== Light-harvesting protein of photosystem I___(1 of 3) K08911 - light-harvesting complex I chlorophyll a/b binding protein 5 (LHCA5) (LHCA7), Chlamydomonas reinhardtii ==

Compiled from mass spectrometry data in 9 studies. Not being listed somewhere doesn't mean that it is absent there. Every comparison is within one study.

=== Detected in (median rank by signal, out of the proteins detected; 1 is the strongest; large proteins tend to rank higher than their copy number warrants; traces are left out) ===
- cultured cells	rank 44 of 2000 (7 studies, 21 to 500)

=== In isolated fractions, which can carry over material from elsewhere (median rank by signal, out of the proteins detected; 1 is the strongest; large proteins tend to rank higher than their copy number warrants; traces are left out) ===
- cultured cells, thylakoid membranes	rank 28 of 1300 (1 study)
- chloroplasts, thylakoid membranes	rank 25 of 380 (1 study)

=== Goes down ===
- Chlamydomonas reinhardtii cells grown photoautotrophically in TP medium (strains CC-124, CC-125 and CC-4375 IFT46::YFP) | high light for 24 h vs normal light | 1.9× (n=12)

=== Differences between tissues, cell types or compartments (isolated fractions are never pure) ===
- chloroplast membrane fractions from Chlamydomonas reinhardtii cells | low-density membrane vs thylakoid membrane | 86× lower (n=2)